**Cricetulus griseus LanC-like protein 1 (I79_005333)**

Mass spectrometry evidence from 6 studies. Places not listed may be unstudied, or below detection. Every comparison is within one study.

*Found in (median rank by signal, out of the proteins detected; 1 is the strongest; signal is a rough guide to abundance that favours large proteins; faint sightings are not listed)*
* CHO-K1GS cells: rank 380 of 4700 (1 study)
* CHO-K1 cells: rank 550 of 3700 (4 studies, 340 to 760)
* CHO cells: rank 360 of 1100 (1 study)

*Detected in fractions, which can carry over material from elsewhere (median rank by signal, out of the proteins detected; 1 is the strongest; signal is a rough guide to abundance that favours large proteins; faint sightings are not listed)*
* CHO cells, subcellular fractions pooled: rank 530 of 4600 (1 study)